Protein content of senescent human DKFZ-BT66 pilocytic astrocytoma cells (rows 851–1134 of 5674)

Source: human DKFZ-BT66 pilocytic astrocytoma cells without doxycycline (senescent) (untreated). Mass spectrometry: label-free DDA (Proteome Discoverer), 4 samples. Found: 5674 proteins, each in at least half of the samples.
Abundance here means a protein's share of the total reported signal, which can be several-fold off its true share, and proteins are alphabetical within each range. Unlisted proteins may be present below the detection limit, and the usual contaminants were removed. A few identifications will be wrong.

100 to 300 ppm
- ABCE1 ATP-binding cassette sub-family E member 1
- ADK Adenosine kinase
- AFG3L2 Mitochondrial inner membrane m-AAA protease component AFG3L2
- AGK Acylglycerol kinase, mitochondrial
- AHNAK2 Protein AHNAK2
- ALDH1A3 Retinaldehyde dehydrogenase 3
- ALDOC Fructose-bisphosphate aldolase C
- ALYREF THO complex subunit 4
- AP1B1 AP-1 complex subunit beta-1
- AP3D1 AP-3 complex subunit delta-1
- APRT Adenine phosphoribosyltransferase
- ARHGAP1 Rho GTPase-activating protein 1
- ARL6IP5 PRA1 family protein 3
- ARL8B ADP-ribosylation factor-like protein 8B
- ARPC5L Actin-related protein 2/3 complex subunit 5-like protein
- ATP5ME ATP synthase F(0) complex subunit e, mitochondrial
- BMP1 Bone morphogenetic protein 1
- BUB3 Mitotic checkpoint protein BUB3
- C21orf33 Glutamine amidotransferase-like class 1 domain-containing protein 3B, mitochondrial
- CAPN1 Calpain-1 catalytic subunit
- CBX3 Chromobox protein homolog 3
- CBX5 Chromobox protein homolog 5
- CCAR1 Cell division cycle and apoptosis regulator protein 1
- CCDC47 PAT complex subunit CCDC47
- CCN2 CCN family member 2
- CD109 CD109 antigen
- CD59 CD59 glycoprotein
- CDC37 Hsp90 co-chaperone Cdc37
- CDC73 Parafibromin
- CDH13 Cadherin-13
- CDK2 Cyclin-dependent kinase 2
- CDKN1A Cyclin-dependent kinase inhibitor 1
- CES2 Cocaine esterase
- CHD4 Chromodomain-helicase-DNA-binding protein 4
- CHST14 Carbohydrate sulfotransferase 14
- CISD1 CDGSH iron-sulfur domain-containing protein 1
- CISD2 CDGSH iron-sulfur domain-containing protein 2
- CKAP5 Cytoskeleton-associated protein 5
- CKB Creatine kinase B-type
- CNDP2 Cytosolic non-specific dipeptidase
- CNN2 Calponin-2
- CNOT1 CCR4-NOT transcription complex subunit 1
- COL1A1 Collagen alpha-1(I) chain
- COL1A2 Collagen alpha-2(I) chain
- COL7A1 Collagen alpha-1(VII) chain
- COMT Catechol O-methyltransferase
- COPE Coatomer subunit epsilon
- COPS4 COP9 signalosome complex subunit 4
- COTL1 Coactosin-like protein
- COX7A2 Cytochrome c oxidase subunit 7A2, mitochondrial
- CPNE1 Copine-1
- CPSF6 Cleavage and polyadenylation specificity factor subunit 6
- CPT2 Carnitine O-palmitoyltransferase 2, mitochondrial
- CRAT Carnitine O-acetyltransferase
- CRELD1 Protein disulfide isomerase CRELD1
- CRIP2 Cysteine-rich protein 2
- CRTAP Cartilage-associated protein
- CSDE1 Cold shock domain-containing protein E1
- CSNK2A1 Casein kinase II subunit alpha
- CSTB Cystatin-B
- CTNNA1 Catenin alpha-1
- CTNND1 Catenin delta-1
- CXCL1 Growth-regulated alpha protein
- CXCL6 C-X-C motif chemokine 6
- CYB5B Cytochrome b5 type B
- DCTN1 Dynactin subunit 1
- DCTN2 Dynactin subunit 2
- DDT D-dopachrome decarboxylase
- DDX46 Probable ATP-dependent RNA helicase DDX46
- DDX6 Probable ATP-dependent RNA helicase DDX6
- DNAJA1 DnaJ homolog subfamily A member 1
- DNAJA2 DnaJ homolog subfamily A member 2
- DNAJC3 DnaJ homolog subfamily C member 3
- DNM1L Dynamin-1-like protein
- DNM2 Dynamin-2
- DYNC1LI2 Cytoplasmic dynein 1 light intermediate chain 2
- DYNLL1 Dynein light chain 1, cytoplasmic
- ECI2 Enoyl-CoA delta isomerase 2
- ECM1 Extracellular matrix protein 1
- EEA1 Early endosome antigen 1
- EHD4 EH domain-containing protein 4
- EIF2S2 Eukaryotic translation initiation factor 2 subunit 2
- EIF3E Eukaryotic translation initiation factor 3 subunit E
- EIF3G Eukaryotic translation initiation factor 3 subunit G
- EIF3H Eukaryotic translation initiation factor 3 subunit H
- EIF3L Eukaryotic translation initiation factor 3 subunit L
- EIF3M Eukaryotic translation initiation factor 3 subunit M
- EIF5B Eukaryotic translation initiation factor 5B
- EMD Emerin
- ENSEMBL:ENSBTAP00000034412 (Bos taurus) similar to C4b-binding protein alpha chain
- ERGIC1 Endoplasmic reticulum-Golgi intermediate compartment protein 1
- ESYT2 Extended synaptotagmin-2
- FAF2 FAS-associated factor 2
- FAM114A1 Protein NOXP20
- FAM120A Constitutive coactivator of PPAR-gamma-like protein 1
- FDPS Farnesyl pyrophosphate synthase
- FHL2 Four and a half LIM domains protein 2
- FTH1 Ferritin heavy chain
- FUBP3 Far upstream element-binding protein 3
- FUCA2 Plasma alpha-L-fucosidase
- FZD1 Frizzled-1
- GALNT2 Polypeptide N-acetylgalactosaminyltransferase 2
- GART Trifunctional purine biosynthetic protein adenosine-3
- GLRX3 Glutaredoxin-3
- GOLGA4 Golgin subfamily A member 4
- GOLGB1 Golgin subfamily B member 1
- GOT1 Aspartate aminotransferase, cytoplasmic
- GRHPR Glyoxylate reductase/hydroxypyruvate reductase
- GSR Glutathione reductase, mitochondrial
- GSS Glutathione synthetase
- H1-2 Histone H1.2
- HARS1 Histidine--tRNA ligase, cytoplasmic
- HCFC1 Host cell factor 1
- HIBADH 3-hydroxyisobutyrate dehydrogenase, mitochondrial
- HINT1 Adenosine 5'-monophosphoramidase HINT1
- HM13 Signal peptide peptidase
- HNRNPA0 Heterogeneous nuclear ribonucleoprotein A0
- HNRNPAB Heterogeneous nuclear ribonucleoprotein A/B
- HSPA4L Heat shock 70 kDa protein 4L
- IDH3G Isocitrate dehydrogenase [NAD] subunit gamma, mitochondrial
- IFI16 Gamma-interferon-inducible protein 16
- IGF2BP3 Insulin-like growth factor 2 mRNA-binding protein 3
- IGFBP2 Insulin-like growth factor-binding protein 2
- IK Protein Red
- IPO4 Importin-4
- IPO7 Importin-7
- ITGA10 Integrin alpha-10
- ITPR3 Inositol 1,4,5-trisphosphate-gated calcium channel ITPR3
- IVD Isovaleryl-CoA dehydrogenase, mitochondrial
- KANK2 KN motif and ankyrin repeat domain-containing protein 2
- KLC1 Kinesin light chain 1
- LAMP2 Lysosome-associated membrane glycoprotein 2
- LAMTOR2 Ragulator complex protein LAMTOR2
- LAS1L Ribosomal biogenesis protein LAS1L
- LASP1 LIM and SH3 domain protein 1
- MCM5 DNA replication licensing factor MCM5
- ME2 NAD-dependent malic enzyme, mitochondrial
- MESD LRP chaperone MESD
- MLEC Malectin
- MMP14 Matrix metalloproteinase-14
- MYBBP1A Myb-binding protein 1A
- MYEF2 Myelin expression factor 2
- MYO6 Unconventional myosin-VI
- NAE1 NEDD8-activating enzyme E1 regulatory subunit
- NAGK N-acetyl-D-glucosamine kinase
- NCEH1 Neutral cholesterol ester hydrolase 1
- NCLN BOS complex subunit NCLN
- NDUFA4 Cytochrome c oxidase subunit NDUFA4
- NDUFA9 NADH dehydrogenase [ubiquinone] 1 alpha subcomplex subunit 9, mitochondrial
- NDUFB9 NADH dehydrogenase [ubiquinone] 1 beta subcomplex subunit 9
- NDUFS2 NADH dehydrogenase [ubiquinone] iron-sulfur protein 2, mitochondrial
- NDUFS3 NADH dehydrogenase [ubiquinone] iron-sulfur protein 3, mitochondrial
- NID2 Nidogen-2
- NIPSNAP1 Protein NipSnap homolog 1
- NME1 Nucleoside diphosphate kinase A
- NPC1 NPC intracellular cholesterol transporter 1
- NPTN Neuroplastin
- NQO1 NAD(P)H dehydrogenase [quinone] 1
- NSF Vesicle-fusing ATPase
- NSUN2 RNA cytosine C(5)-methyltransferase NSUN2
- NUDC Nuclear migration protein nudC
- NUDT21 Cleavage and polyadenylation specificity factor subunit 5
- NUP155 Nuclear pore complex protein Nup155
- NUP205 Nuclear pore complex protein Nup205
- NUP98 Nuclear pore complex protein Nup98-Nup96
- OAT Ornithine aminotransferase, mitochondrial
- PCMT1 Protein-L-isoaspartate(D-aspartate) O-methyltransferase
- PDCD6 Programmed cell death protein 6
- PDLIM1 PDZ and LIM domain protein 1
- PDLIM5 PDZ and LIM domain protein 5
- PDLIM7 PDZ and LIM domain protein 7
- PDPR Pyruvate dehydrogenase phosphatase regulatory subunit, mitochondrial
- PELP1 Proline-, glutamic acid- and leucine-rich protein 1
- PFKL ATP-dependent 6-phosphofructokinase, liver type
- PITRM1 Presequence protease, mitochondrial
- PLAU Urokinase-type plasminogen activator
- PLAUR Urokinase plasminogen activator surface receptor
- PNP Purine nucleoside phosphorylase
- POFUT1 GDP-fucose protein O-fucosyltransferase 1
- POGLUT3 Protein O-glucosyltransferase 3
- PPP2CB Serine/threonine-protein phosphatase 2A catalytic subunit beta isoform
- PRKAR1A cAMP-dependent protein kinase type I-alpha regulatory subunit
- PRKAR2A cAMP-dependent protein kinase type II-alpha regulatory subunit
- PSMA2 Proteasome subunit alpha type-2
- PSMB2 Proteasome subunit beta type-2
- PSMD12 26S proteasome non-ATPase regulatory subunit 12
- PSMD6 26S proteasome non-ATPase regulatory subunit 6
- PSMD7 26S proteasome non-ATPase regulatory subunit 7
- PSME3 Proteasome activator complex subunit 3
- PUF60 Poly(U)-binding-splicing factor PUF60
- RAB14 Ras-related protein Rab-14
- RAB18 Ras-related protein Rab-18
- RAB31 Ras-related protein Rab-31
- RAB5B Ras-related protein Rab-5B
- RAD21 Double-strand-break repair protein rad21 homolog
- RAI14 Ankycorbin
- RBBP4 Histone-binding protein RBBP4
- RMDN3 Regulator of microtubule dynamics protein 3
- RNF213 E3 ubiquitin-protein ligase RNF213
- RPL21 Large ribosomal subunit protein eL21
- RPL24 Large ribosomal subunit protein eL24
- RPL26 Large ribosomal subunit protein uL24
- RPL28 Large ribosomal subunit protein eL28
- RPL36 Large ribosomal subunit protein eL36
- RPL38 Large ribosomal subunit protein eL38
- RPRD1B Regulation of nuclear pre-mRNA domain-containing protein 1B
- RPS13 Small ribosomal subunit protein uS15
- RPS15 Small ribosomal subunit protein uS19
- RPS23 Small ribosomal subunit protein uS12
- RPS24 Small ribosomal subunit protein eS24
- RPS26 Small ribosomal subunit protein eS26
- RPS6 Small ribosomal subunit protein eS6
- RSRC2 Arginine/serine-rich coiled-coil protein 2
- S100A13 Protein S100-A13
- S100A16 Protein S100-A16
- SAMM50 Sorting and assembly machinery component 50 homolog
- SAR1A Small COPII coat GTPase SAR1A
- SARNP SAP domain-containing ribonucleoprotein
- SARS1 Serine--tRNA ligase, cytoplasmic
- SCAF4 SR-related and CTD-associated factor 4
- SCAMP3 Secretory carrier-associated membrane protein 3
- SCRIB Protein scribble homolog
- SEC61B Protein transport protein Sec61 subunit beta
- SEC63 Translocation protein SEC63 homolog
- SF1 Splicing factor 1
- SF3A1 Splicing factor 3A subunit 1
- SF3A3 Splicing factor 3A subunit 3
- SGSH N-sulphoglucosamine sulphohydrolase
- SIL1 Nucleotide exchange factor SIL1
- SLC16A3 Monocarboxylate transporter 4
- SLC25A13 Electrogenic aspartate/glutamate antiporter SLC25A13, mitochondrial
- SLC25A24 Mitochondrial adenyl nucleotide antiporter SLC25A24
- SLC3A2 Amino acid transporter heavy chain SLC3A2
- SMARCA4 SWI/SNF-related matrix-associated actin-dependent regulator of chromatin subfamily A member 4
- SMARCC2 SWI/SNF complex subunit SMARCC2
- SMC2 Structural maintenance of chromosomes protein 2
- SMU1 WD40 repeat-containing protein SMU1
- SNRPA U1 small nuclear ribonucleoprotein A
- SNTB2 Beta-2-syntrophin
- SON Protein SON
- SRI Sorcin
- SRPRA Signal recognition particle receptor subunit alpha
- SRRT Serrate RNA effector molecule homolog
- SRSF9 Serine/arginine-rich splicing factor 9
- STMN1 Stathmin
- STT3A Dolichyl-diphosphooligosaccharide--protein glycosyltransferase subunit STT3A
- STT3B Dolichyl-diphosphooligosaccharide--protein glycosyltransferase subunit STT3B
- SUCLG1 Succinate--CoA ligase [ADP/GDP-forming] subunit alpha, mitochondrial
- SUCLG2 Succinate--CoA ligase [GDP-forming] subunit beta, mitochondrial
- SUMF2 Inactive C-alpha-formylglycine-generating enzyme 2
- SUMO1 Small ubiquitin-related modifier 1
- SUMO2 Small ubiquitin-related modifier 2
- SURF4 Surfeit locus protein 4
- TAPBP Tapasin
- TARDBP TAR DNA-binding protein 43
- TCOF1 Treacle protein
- TECR Very-long-chain enoyl-CoA reductase
- TM9SF3 Transmembrane 9 superfamily member 3
- TMEM33 Transmembrane protein 33
- TMX1 Thioredoxin-related transmembrane protein 1
- TNS3 Tensin-3
- TOMM70 Mitochondrial import receptor subunit TOM70
- TOP2B DNA topoisomerase 2-beta
- TRAP1 Heat shock protein 75 kDa, mitochondrial
- TRIM56 E3 ubiquitin-protein ligase TRIM56
- TRMT1L tRNA (guanine(27)-N(2))-dimethyltransferase
- TUBB3 Tubulin beta-3 chain
- U2AF1 Splicing factor U2AF 35 kDa subunit
- UBA3 NEDD8-activating enzyme E1 catalytic subunit
- UBA6 Ubiquitin-like modifier-activating enzyme 6
- UBE2I SUMO-conjugating enzyme UBC9
- UBE2L3 Ubiquitin-conjugating enzyme E2 L3
- UBE2V1 Ubiquitin-conjugating enzyme E2 variant 1
- UFL1 E3 UFM1-protein ligase 1
- UGP2 UTP--glucose-1-phosphate uridylyltransferase
- USP5 Ubiquitin carboxyl-terminal hydrolase 5
- UTRN Utrophin
- VAPB Vesicle-associated membrane protein-associated protein B/C
- VAT1 Synaptic vesicle membrane protein VAT-1 homolog
- VRK1 Serine/threonine-protein kinase VRK1
- YWHAH 14-3-3 protein eta
- ZC3H15 Zinc finger CCCH domain-containing protein 15
- ZC3HAV1 Zinc finger CCCH-type antiviral protein 1
- ZFR Zinc finger RNA-binding protein